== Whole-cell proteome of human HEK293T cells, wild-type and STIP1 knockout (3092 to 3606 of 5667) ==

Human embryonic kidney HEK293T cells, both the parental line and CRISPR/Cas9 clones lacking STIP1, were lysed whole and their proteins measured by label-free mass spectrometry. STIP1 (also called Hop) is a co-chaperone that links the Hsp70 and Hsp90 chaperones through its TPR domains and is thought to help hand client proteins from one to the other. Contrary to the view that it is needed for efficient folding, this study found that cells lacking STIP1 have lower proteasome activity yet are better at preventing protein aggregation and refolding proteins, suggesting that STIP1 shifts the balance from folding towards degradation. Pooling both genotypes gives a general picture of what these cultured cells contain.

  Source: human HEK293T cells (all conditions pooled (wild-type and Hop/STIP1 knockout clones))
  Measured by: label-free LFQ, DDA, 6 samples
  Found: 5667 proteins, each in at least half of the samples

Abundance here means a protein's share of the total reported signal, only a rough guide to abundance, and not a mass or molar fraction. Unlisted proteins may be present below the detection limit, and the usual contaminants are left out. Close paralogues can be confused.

GPX8: 21 ppm; ALDH4A1: 21 ppm; UQCC3: 21 ppm; SELENOI: 21 ppm; ZNF703: 21 ppm; CNPY3: 21 ppm; CMTR1: 21 ppm; ZC3H7A: 21 ppm; SNX4: 21 ppm; PRPF38A: 21 ppm; CHP1: 21 ppm; MRPS24: 21 ppm; TTK: 21 ppm; NT5C3A: 21 ppm; SIGMAR1: 21 ppm; KIF2C: 21 ppm; LRWD1: 21 ppm; NUDT19: 21 ppm; GLE1: 21 ppm; SPCS3: 21 ppm; ADAM9: 21 ppm; NDUFB3: 21 ppm.
EIF1AD: 21 ppm; SPECC1L: 21 ppm; PHC2: 21 ppm; UQCC6: 21 ppm; ASRGL1: 21 ppm; TIMELESS: 21 ppm; STAMBP: 21 ppm; MTR: 21 ppm; WDR73: 21 ppm; MFF: 20 ppm; NECAP2: 20 ppm; BPHL: 20 ppm; GNPAT: 20 ppm; LPCAT2: 20 ppm; CREB1: 20 ppm; SHMT1: 20 ppm; RANBP9: 20 ppm; RAB18: 20 ppm; WRNIP1: 20 ppm; SWAP70: 20 ppm; LUZP1: 20 ppm; PRRC2B: 20 ppm.
MNAT1: 20 ppm; RREB1: 20 ppm; TCF25: 20 ppm; LEO1: 20 ppm; SPOUT1: 20 ppm; VPS28: 20 ppm; SCAF8: 20 ppm; ATG4B: 20 ppm; RAB4A: 20 ppm; RELA: 20 ppm; IRGQ: 20 ppm; TMED7: 20 ppm; FYTTD1: 20 ppm; PIGK: 20 ppm; SETD1A: 20 ppm; RALB: 20 ppm; ABCF3: 20 ppm; ARMC1: 20 ppm; THUMPD3: 20 ppm; PHAX: 20 ppm; PDIA5: 20 ppm; MAX: 20 ppm.
CSNK1A1/CSNK1A1L: 20 ppm; ERCC2: 20 ppm; SASS6: 20 ppm; BUB1B: 20 ppm; EXOSC2: 20 ppm; QTRT1: 20 ppm; RWDD1: 20 ppm; IAH1: 20 ppm; MLF2: 20 ppm; PAXBP1: 20 ppm; LRRC1: 20 ppm; JMJD6: 20 ppm; MTCH1: 20 ppm; CDCA8: 20 ppm; B2M: 20 ppm; TFB1M: 20 ppm; ASPSCR1: 20 ppm; MSH3: 20 ppm; CSTF2T: 20 ppm; ANKS1A: 20 ppm; TMTC3: 20 ppm; MND1: 20 ppm, seen in 4 of 6.
KNL1: 20 ppm; DCP1B: 20 ppm; IMPA1: 20 ppm; SHPK: 20 ppm; OVCA2: 19 ppm; SCLY: 19 ppm; RCC1L: 19 ppm; SNTB2: 19 ppm; GMPR2: 19 ppm; SPAG7: 19 ppm; CAMK2G: 19 ppm; ARID3A: 19 ppm; CAB39: 19 ppm; UBE2Z: 19 ppm; MPHOSPH6: 19 ppm; HIRIP3: 19 ppm; SCAMP2: 19 ppm; GOSR1: 19 ppm; ARPP19: 19 ppm; SFSWAP: 19 ppm; HOOK3: 19 ppm; PSMG1: 19 ppm.
CDCA5: 19 ppm; DNASE2: 19 ppm; VPS25: 19 ppm; TMSB15B/TMSB15A: 19 ppm; RAI1: 19 ppm; ATP11C: 19 ppm; ATG7: 19 ppm; UQCR10: 19 ppm; ACSF2: 19 ppm; SUGP1: 19 ppm; KATNB1: 19 ppm; GON7: 19 ppm; ARL1: 19 ppm; TASOR2: 19 ppm; TNPO2: 19 ppm; ATP6AP1: 19 ppm; VAV2: 19 ppm, seen in 4 of 6; SUSD5: 19 ppm; PLEKHA5: 19 ppm; ARFGAP3: 19 ppm; METTL13: 19 ppm; GEMIN6: 19 ppm.
SZRD1: 19 ppm; PAK1: 19 ppm; MINPP1: 19 ppm; CXXC1: 19 ppm; ZNF579: 19 ppm; UBE4B: 19 ppm; CLIP1: 19 ppm; RBM7: 19 ppm; PPP4R3A: 19 ppm; ZC3H13: 19 ppm; MBD1: 19 ppm; NOL12: 19 ppm; HMGXB4: 19 ppm; PTPMT1: 19 ppm; SDE2: 19 ppm; POLR3D: 19 ppm; GDPD1: 19 ppm; NRAS: 19 ppm; PHACTR4: 19 ppm; GNG10: 19 ppm; AGO2: 19 ppm; CHMP2B: 19 ppm.
MSI1: 19 ppm; RIC8A: 18 ppm; OBI1: 18 ppm; PEX5: 18 ppm; MORF4L2: 18 ppm; PPWD1: 18 ppm; SNCB: 18 ppm, seen in 5 of 6; NUDT9: 18 ppm; GUK1: 18 ppm; UQCC2: 18 ppm; PPP3R1: 18 ppm; METTL1: 18 ppm; AAR2: 18 ppm; PNKP: 18 ppm; YEATS4: 18 ppm; GPX4: 18 ppm; SGTB: 18 ppm; ALG5: 18 ppm; ATF7IP: 18 ppm; RAD18: 18 ppm; MED29: 18 ppm; SALL1: 18 ppm.
RRP36: 18 ppm; LEMD2: 18 ppm; GCFC2: 18 ppm; SH3GLB2: 18 ppm; CNOT3: 18 ppm; TMEM192: 18 ppm; PKP2: 18 ppm; PRC1: 18 ppm; TMEM63B: 18 ppm, seen in 5 of 6; EARS2: 18 ppm; GOLM1: 18 ppm; SETD7: 18 ppm; NDUFAF1: 18 ppm; PARD3: 18 ppm; RSL24D1: 18 ppm, seen in 5 of 6; CHMP1A: 18 ppm; NRBP1: 18 ppm; UBAC2: 18 ppm; SPATS2L: 18 ppm; CRAT: 18 ppm; GOLPH3: 18 ppm; EFL1: 18 ppm.
MRPL57: 18 ppm, seen in 4 of 6; WDR89: 18 ppm; USP28: 18 ppm; UBE3C: 18 ppm; RCOR3: 18 ppm; NSD1: 18 ppm; INTS12: 18 ppm; RER1: 18 ppm; ZNF644: 18 ppm; TM9SF4: 18 ppm; EMC4: 18 ppm; VMP1: 18 ppm; ARHGEF1: 18 ppm; ADPRS: 18 ppm; MORC2: 18 ppm; MED4: 18 ppm; POLR1H: 18 ppm; CD47: 18 ppm, seen in 5 of 6; IST1: 17 ppm; EXOC2: 17 ppm; EMC10: 17 ppm; STXBP2: 17 ppm.
RABGAP1: 17 ppm; ARF6: 17 ppm; WDR55: 17 ppm; HOXD13: 17 ppm; CHID1: 17 ppm; SMC5: 17 ppm; SLC7A1: 17 ppm; DHPS: 17 ppm; ZNF622: 17 ppm; CLN6: 17 ppm; POLR3E: 17 ppm; AP3S1: 17 ppm; BOLA3: 17 ppm; SGSH: 17 ppm; RAB5A: 17 ppm; RABGGTA: 17 ppm; TRAFD1: 17 ppm; VCPIP1: 17 ppm; B3GLCT: 17 ppm; DUS3L: 17 ppm; SYPL1: 17 ppm, seen in 4 of 6; KIF14: 17 ppm.
ARF5: 17 ppm; DNAJC1: 17 ppm; EEFSEC: 17 ppm; CSNK1E: 17 ppm; TPMT: 17 ppm; PXN: 17 ppm; CAND2: 17 ppm; WASF2: 17 ppm; MRPS15: 17 ppm; GSK3A: 17 ppm; LYN: 17 ppm; RPAP1: 17 ppm; ZNF106: 17 ppm; TMX2: 17 ppm; PHF8: 17 ppm; PATL1: 17 ppm; TMEM11: 17 ppm; CBX2: 17 ppm; ARL15: 17 ppm; RPP40: 17 ppm; TSG101: 17 ppm; RTF2: 17 ppm.
MAP7: 17 ppm; GMNN: 17 ppm; ARHGAP1: 17 ppm; CENPC: 17 ppm; SEC24A: 17 ppm; ZIC2: 17 ppm; PPP6C: 17 ppm; SSNA1: 17 ppm; KCTD5: 17 ppm; DIAPH2: 17 ppm; STEEP1: 17 ppm; PRKCI: 17 ppm; BPNT2: 17 ppm; MAP2K4: 17 ppm; GOLGA4: 17 ppm; CZIB: 17 ppm; PATZ1: 17 ppm; ZNG1B: 17 ppm; CENPB: 17 ppm; MEAF6: 17 ppm; CABIN1: 17 ppm; RPL26L1: 17 ppm.
CAMLG: 17 ppm; CHCHD1: 17 ppm; TRMT1: 17 ppm; TRIP10: 17 ppm; NKTR: 17 ppm; RHBDD2: 17 ppm; MRPL22: 17 ppm; ANKRD28: 17 ppm; INTS2: 16 ppm; C2orf49: 16 ppm; SETD2: 16 ppm; KMT2B: 16 ppm, seen in 5 of 6; CROT: 16 ppm, seen in 5 of 6; MPDU1: 16 ppm; AGTRAP: 16 ppm; OXSM: 16 ppm; ACTR10: 16 ppm; STK24: 16 ppm; AKAP9: 16 ppm; PHC1: 16 ppm; BAG4: 16 ppm; PEX3: 16 ppm.
ITGA5: 16 ppm; CD9: 16 ppm; GEMIN7: 16 ppm; ATP2C1: 16 ppm; EIF4E2: 16 ppm; CRIPT: 16 ppm; MED20: 16 ppm; THNSL1: 16 ppm; CYFIP2: 16 ppm; PIK3R4: 16 ppm; COL6A1: 16 ppm; DYNC1LI2: 16 ppm; TIMM17B: 16 ppm; STEAP3: 16 ppm; ADRM1: 16 ppm; TRIP11: 16 ppm; YTHDF1: 16 ppm; NSMCE1: 16 ppm; DVL2: 16 ppm; TMF1: 16 ppm; BABAM1: 16 ppm; ARMCX3: 16 ppm.
DPM3: 16 ppm; TCEAL4: 16 ppm; KIF21A: 16 ppm; EXOC5: 16 ppm; AKT1S1: 16 ppm; HDHD3: 16 ppm; MKRN2: 16 ppm; BAK1: 16 ppm; MTMR1: 16 ppm; NCOR1: 16 ppm; CDC42BPA: 16 ppm; DCAF16: 16 ppm; AFG2B: 16 ppm; ITPR2: 16 ppm; HINT3: 16 ppm; TRMT2A: 16 ppm; NARS2: 16 ppm; DHRS7B: 16 ppm; NUB1: 16 ppm; UBE2Q1: 16 ppm; BRPF1: 16 ppm; NEK7: 16 ppm.
ORC4: 16 ppm; NFRKB: 16 ppm; POM121: 16 ppm; SKI: 16 ppm; MYO18A: 16 ppm; HMGN3: 16 ppm, seen in 5 of 6; GPN1: 16 ppm; CMC2: 16 ppm; HDHD2: 16 ppm; ATF2: 16 ppm; RPIA: 16 ppm; SBNO1: 16 ppm; CEP55: 16 ppm; STX8: 16 ppm; AIDA: 16 ppm; KNTC1: 16 ppm; ZC3H7B: 16 ppm; LRCH2: 16 ppm; ITSN1: 16 ppm; FOXC1: 16 ppm; HMMR: 16 ppm; TXNDC15: 16 ppm.
C6orf120: 16 ppm; NUDT12: 16 ppm; PRAF2: 16 ppm; CCDC43: 16 ppm; CLPTM1L: 15 ppm; FTH1: 15 ppm; HMCES: 15 ppm; TSC2: 15 ppm; SLX9: 15 ppm; ABI2: 15 ppm; CCNK: 15 ppm; DERL1: 15 ppm; ZFYVE16: 15 ppm; ARID3B: 15 ppm; WDR70: 15 ppm; AURKA: 15 ppm; URI1: 15 ppm; CHD3: 15 ppm; GBE1: 15 ppm; TKFC: 15 ppm; MAU2: 15 ppm; AKAP13: 15 ppm.
SURF2: 15 ppm, seen in 5 of 6; KIF20B: 15 ppm; EIF4EBP2: 15 ppm; INTS7: 15 ppm; KLC4: 15 ppm; PIK3C3: 15 ppm; YRDC: 15 ppm; ZFP91: 15 ppm; BRK1: 15 ppm; FAM91A1: 15 ppm; CARS2: 15 ppm; PON2: 15 ppm; RSRC2: 15 ppm; EXOC3: 15 ppm; POMK: 15 ppm; ZNF330: 15 ppm; DDAH2: 15 ppm; RPUSD2: 15 ppm; RBP1: 15 ppm; PPOX: 15 ppm; NPC1: 15 ppm; UBLCP1: 15 ppm.
RBM4B: 15 ppm; VAC14: 15 ppm; BORCS6: 15 ppm; AMFR: 15 ppm; DCAF1: 15 ppm; ZBTB10: 15 ppm; HIKESHI: 15 ppm; SMAD1: 15 ppm; JUN: 15 ppm; ERMP1: 15 ppm; TRIAP1: 15 ppm; ERI1: 15 ppm; COG3: 15 ppm; DDX11/DDX12P/DDX11L8: 15 ppm; MRFAP1: 15 ppm; SLC4A2: 15 ppm; POLR3C: 15 ppm; FHL2: 15 ppm; NAPG: 15 ppm; APOOL: 15 ppm; SNAPIN: 15 ppm; TBC1D15: 15 ppm.
QSER1: 15 ppm; SMARCAD1: 15 ppm; CHCHD4: 15 ppm; PRORP: 15 ppm; FKBP14: 15 ppm; KRT8: 15 ppm; MAIP1: 15 ppm; TACC2: 15 ppm, seen in 5 of 6; PALS1: 15 ppm; BAIAP2L1: 15 ppm; NAA35: 15 ppm; BIRC5: 15 ppm; GGCX: 15 ppm; CNOT11: 15 ppm; HIRA: 15 ppm; PISD: 15 ppm; MEN1: 15 ppm; NSUN5: 15 ppm; BCL7A: 15 ppm; CHMP2A: 15 ppm; MPP2: 15 ppm; RABL6: 15 ppm.
MARS2: 15 ppm; GRIPAP1: 15 ppm; ITGA6: 15 ppm; PAXIP1: 14 ppm; TELO2: 14 ppm; PDCD2: 14 ppm; ERGIC3: 14 ppm; SERPINB1: 14 ppm; GNB4: 14 ppm; PPM1A: 14 ppm; ABT1: 14 ppm; GGA2: 14 ppm; GRK6: 14 ppm; SMPDL3B: 14 ppm; PPFIA3: 14 ppm; ARGLU1: 14 ppm; NACC1: 14 ppm; EIPR1: 14 ppm; NIT1: 14 ppm; CTSA: 14 ppm; KIN: 14 ppm; GLMP: 14 ppm.
CBR3: 14 ppm; CASC3: 14 ppm; WDR11: 14 ppm; PTPN13: 14 ppm; UBE4A: 14 ppm; OSBPL3: 14 ppm; CUTC: 14 ppm; WFS1: 14 ppm; COX11: 14 ppm; PRKAR2B: 14 ppm; ABCD1: 14 ppm, seen in 3 of 6; RBPJ: 14 ppm; ING5: 14 ppm; ADGRL2: 14 ppm; DPH5: 14 ppm; ATP6AP2: 14 ppm; CHTF18: 14 ppm; GGA1: 14 ppm; GATD1: 14 ppm; AAGAB: 14 ppm; NDRG2: 14 ppm; JAM3: 14 ppm.
COMMD1: 14 ppm; WASHC5: 14 ppm; ALG1: 14 ppm; ELOVL1: 14 ppm; RAB32: 14 ppm, seen in 3 of 6; VPS26B: 14 ppm; SHTN1: 14 ppm; CDK6: 14 ppm; CAAP1: 14 ppm.